== Isochorismate synthase 1, chloroplastic (ICS1), Arabidopsis thaliana ==

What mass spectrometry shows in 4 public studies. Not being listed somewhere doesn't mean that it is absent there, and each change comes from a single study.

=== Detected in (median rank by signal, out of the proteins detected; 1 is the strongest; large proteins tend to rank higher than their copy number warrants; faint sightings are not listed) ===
- whole plant  no. 6700 of 10000 (1 study)

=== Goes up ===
- nitrogen starvation vs control with nitrogen, in atg5 knockout [Arabidopsis thaliana plants]: quantified only in atg5 N starvation (n=4)
- nitrogen starvation vs control with nitrogen, in atg7 knockout [Arabidopsis thaliana plants]: quantified only in atg7 N starvation (n=4)
- nitrogen starvation vs control with nitrogen, in atg8 nine-gene mutant [Arabidopsis thaliana plants]: quantified only in atg8 N starvation (n=4)

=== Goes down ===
- 48 h phosphate resupply vs continued phosphate starvation [shoots of Arabidopsis thaliana seedlings]: 3.8x (n=4)

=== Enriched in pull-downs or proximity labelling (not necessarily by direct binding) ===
- YFP-PAD4 pull-down vs YFP alone [GFP-trap pull-downs from rosette leaves of Arabidopsis thaliana 6 h after Pf0-1 avrRps4 infiltration]: quantified only in PAD4 WT (n=4)